COPS7B COP9 signalosome subunit 7B in Sus scrofa

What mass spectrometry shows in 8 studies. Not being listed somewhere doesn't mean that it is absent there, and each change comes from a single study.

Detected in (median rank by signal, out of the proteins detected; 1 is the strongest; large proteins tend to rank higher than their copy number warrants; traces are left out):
- pancreatic ductal organoids	#590 of 8300 (1 study)
- peripheral blood mononuclear cells	#1300 of 2800 (1 study)
- endometrium	#3200 of 5100 (1 study)
- longissimus dorsi muscle	#3400 of 5100 (1 study)
- pancreas	#3900 of 6500 (2 studies, 3400 to 4500)
- liver	#3700 of 5600 (1 study)
- lung	#4100 of 6100 (1 study)

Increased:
- longissimus dorsi muscle of large-body Lijiang pigs | 6 months vs 0 months old, large-body Lijiang pigs | 1.7x (n=3)
- longissimus dorsi muscle of small-body Lijiang pigs | 6 months vs 0 months old, small-body Lijiang pigs | 1.8x (n=3)